Title: Rrp6 Exosome complex component 10 homolog in Drosophila melanogaster

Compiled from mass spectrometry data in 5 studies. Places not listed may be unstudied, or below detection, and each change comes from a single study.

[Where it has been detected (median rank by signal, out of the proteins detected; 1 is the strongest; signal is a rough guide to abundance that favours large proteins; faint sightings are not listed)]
S2R+ cells [rank 2100 of 4200 (1 study)]
prepupa [rank 4400 of 6900 (1 study)]

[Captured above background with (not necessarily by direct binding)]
catalytic-dead FLAG-HA-dSetDB1 pull-down vs control pull-down — anti-FLAG pull-downs from nuclear extracts of Drosophila melanogaster early embryos — 2.2× (n=3)
cytosolic V5-TurboID vs lacZ without TurboID — NeutrAvidin pull-downs of biotinylated proteins from fat body of Drosophila melanogaster larvae 6 h after wing imaginal disc ablation — quantified only in cytosolic V5-TurboID (n=3)
UV crosslinked vs non-crosslinked — oligo-dT polyA+ RNA pull-downs from Drosophila S2 cells — 8.5× (n=3)